RNA helicase (DDX17), Sus scrofa

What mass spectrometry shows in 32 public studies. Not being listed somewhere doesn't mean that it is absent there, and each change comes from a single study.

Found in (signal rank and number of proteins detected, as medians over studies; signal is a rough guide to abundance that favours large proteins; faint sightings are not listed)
• peripheral blood mononuclear cells [rank 57 of 2800 (1 study)]
• pancreatic ductal organoids [rank 130 of 8300 (1 study)]
• granulosa cells [rank 120 of 3700 (2 studies, 38 to 200)]
• airway leukocytes [rank 100 of 2400 (1 study)]
• pituitary gland [rank 240 of 6400 (1 study)]
• lung [rank 220 of 4200 (2 studies, 130 to 300)]
• lung upper lobe [rank 200 of 2900 (1 study)]
• lung lower lobe [rank 210 of 3200 (1 study)]
• pancreas [rank 340 of 6500 (2 studies, 260 to 420)]
• jejunum [rank 260 of 3500 (1 study)]
• right ventricle [rank 460 of 5000 (1 study)]
• left atrium [rank 480 of 5200 (1 study)]
• right atrium [rank 480 of 5200 (1 study)]
• proximal colon [rank 420 of 3500 (1 study)]
• left ventricle [rank 520 of 5000 (1 study)]
• endometrium [rank 540 of 5100 (1 study)]
• lung [rank 520 of 4600 (1 study)]
• jejunum [rank 290 of 1300 (1 study)]
• small intestine submucosa [rank 290 of 1300 (1 study)]
• jejunum (Sus scrofa domesticus with Porcine epidemic diarrhea virus) [rank 290 of 1300 (1 study)]
• IPEC-J2 cells (Sus scrofa with Salmonella enterica) [rank 400 of 2100 (1 study)]
• IPEC-J2 cells [rank 410 of 2000 (1 study)]
• breast [rank 460 of 2200 (1 study)]
• distal colon [rank 600 of 3200 (1 study)]
• cecum [rank 650 of 3500 (1 study)]
• vocal fold [rank 450 of 1600 (1 study)]
• kidney [rank 760 of 3300 (1 study)]
• stomach fundus [rank 640 of 2400 (1 study)]
• liver [rank 820 of 3700 (2 studies, 780 to 850)]
• ileum [rank 780 of 3300 (1 study)]
• glomerulus [rank 510 of 1400 (1 study)]
• articular cartilage [rank 330 of 520 (1 study)]
• duodenum [rank 910 of 3500 (1 study)]
• anterior pituitary cells [rank 1200 of 6400 (1 study)]
• stomach pylorus [rank 920 of 3000 (1 study)]
• artery [rank 800 of 2100 (1 study)]
• heart [rank 900 of 2400 (1 study)]
• cerebral cortex [rank 1500 of 4600 (1 study)]
• oocytes [rank 960 of 1700 (1 study)]
• caudate nucleus [rank 1700 of 5100 (1 study)]
• heart [rank 900 of 1400 (1 study)]
• heart left ventricle [rank 1300 of 2400 (2 studies, 580 to 2000)]

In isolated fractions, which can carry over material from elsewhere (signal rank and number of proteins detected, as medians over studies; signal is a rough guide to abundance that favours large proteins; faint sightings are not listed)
• small intestine, decellularized extracellular matrix [rank 67 of 220 (1 study)]
• liver, microsomes [rank 360 of 1600 (1 study)]
• breast, decellularized extracellular matrix [rank 320 of 1300 (1 study)]
• artery, decellularized extracellular matrix [rank 530 of 2400 (1 study)]